== Caenorhabditis elegans CYtochrome P450 family (cyp-33c9) [O16482] ==

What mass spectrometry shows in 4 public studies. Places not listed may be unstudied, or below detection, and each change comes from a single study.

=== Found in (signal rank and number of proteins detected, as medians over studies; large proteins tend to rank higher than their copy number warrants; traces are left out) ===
  whole body	no. 2800 of 4900 (2 studies)

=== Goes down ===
  whole L1 larvae of Caenorhabditis elegans (wild type N2) | UV-B (60 mJ/cm2, 6 h) vs mock treatment | 2.1x (n=5)
  whole adult C. elegans worms | day 15 vs day 1 of adulthood, wild type | quantified only in WT day 1 (n=4)

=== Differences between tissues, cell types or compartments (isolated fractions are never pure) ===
  Caenorhabditis elegans | gonad vs intestine, tissue pooled from five worms | quantified only in intestine, 5 worms (n=4)